## BAM9 – Inactive beta-amylase 9, Arabidopsis thaliana [Q8VYW2]

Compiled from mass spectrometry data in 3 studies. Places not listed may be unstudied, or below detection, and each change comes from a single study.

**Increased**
* lhy cca1 mutant vs wild type, both at 0 min twilight — rosettes of Arabidopsis thaliana Col-0 plants grown in 12 h light/12 h dark — 2.2-fold (n=3)
* lhy cca1 mutant vs wild type, both at 15 min twilight — rosettes of Arabidopsis thaliana Col-0 plants grown in 12 h light/12 h dark — 2.9-fold (n=4)
* lhy cca1 mutant vs wild type, both at 60 min twilight — rosettes of Arabidopsis thaliana Col-0 plants grown in 12 h light/12 h dark — 3.5-fold (n=4)
* gun1-101 clpc1 double mutant (20 days) vs wild type (11 days) — seedlings of Arabidopsis thaliana Col-0 — 14-fold (n=3)
* carbon starvation vs control with carbon — Arabidopsis thaliana Col-0 plants — 7.7-fold (n=4)
* nitrogen starvation vs control with nitrogen — Arabidopsis thaliana Col-0 plants — 1.6-fold (n=4)
* carbon starvation vs control with carbon, in atg5 knockout — Arabidopsis thaliana plants — 6.9-fold (n=4)
* carbon starvation vs control with carbon, in atg8 nine-gene mutant — Arabidopsis thaliana plants — 3.9-fold (n=4)

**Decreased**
* nitrogen starvation vs control with nitrogen, in atg5 knockout — Arabidopsis thaliana plants — 20-fold (n=4)
* nitrogen starvation vs control with nitrogen, in atg7 knockout — Arabidopsis thaliana plants — 25-fold (n=4)